Title: Plasmodium falciparum PF3D7_1443900 (Heat shock protein 90, putative)

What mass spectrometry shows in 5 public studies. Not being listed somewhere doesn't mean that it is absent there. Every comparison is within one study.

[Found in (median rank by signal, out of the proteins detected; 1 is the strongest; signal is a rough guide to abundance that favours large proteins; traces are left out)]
- asexual blood stage (Plasmodium falciparum with Homo sapiens) | rank 340 of 5900 (1 study)
- gametocytes | rank 910 of 4300 (1 study)
- cultured cells | rank 1100 of 3800 (2 studies, 670 to 1600)
- cultured cells (Plasmodium falciparum with Homo sapiens) | rank 1600 of 2500 (1 study)

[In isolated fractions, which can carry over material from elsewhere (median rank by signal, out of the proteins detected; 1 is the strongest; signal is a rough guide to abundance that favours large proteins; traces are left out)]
- gametocytes, 25-35% sucrose fraction | rank 260 of 1600 (1 study)
- gametocytes, 35-45% sucrose fraction | rank 310 of 1700 (1 study)
- gametocytes, 45-60% sucrose fraction | rank 510 of 1700 (1 study)

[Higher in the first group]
- Plasmodium falciparum gametocytes in cultured human red blood cells | GD1 knockout vs wild type, day 3 | 1.5× (n=5)